# SPCC736.07c (Uncharacterized protein C736.07c) in Schizosaccharomyces pombe [O74953]

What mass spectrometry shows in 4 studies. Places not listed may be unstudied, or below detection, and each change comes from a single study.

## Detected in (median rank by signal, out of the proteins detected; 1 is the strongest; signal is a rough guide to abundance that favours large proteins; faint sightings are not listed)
  cultured cells  no. 1500 of 2300 (1 study)

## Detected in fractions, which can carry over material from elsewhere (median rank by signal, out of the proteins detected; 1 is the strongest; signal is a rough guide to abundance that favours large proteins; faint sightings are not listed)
  cultured cells, culture medium  no. 730 of 2800 (1 study)

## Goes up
  thiamine (4 h, slp1 repression) vs 0 h — fission yeast p41-nmt1:slp1 cells grown in EMM — 1.9-fold (n=4)
  thiamine (5 h, slp1 repression) vs 0 h — fission yeast p41-nmt1:slp1 cells grown in EMM — 1.6-fold (n=4)

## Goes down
  phosphate-free medium for 4 h vs before starvation — Schizosaccharomyces pombe whole-cell lysates — 1.4-fold
  phosphate-free medium for 8 h vs before starvation — Schizosaccharomyces pombe whole-cell lysates — 2.1-fold
  phosphate-free medium for 12 h vs before starvation — Schizosaccharomyces pombe whole-cell lysates — 2.7-fold
  phosphate-free medium for 24 h vs before starvation — Schizosaccharomyces pombe whole-cell lysates — 3.4-fold
  phosphate starvation for 12 h vs phosphate-replete medium — culture medium of Schizosaccharomyces pombe cells grown in defined synthetic medium for 12 h — 1.8-fold (n=3)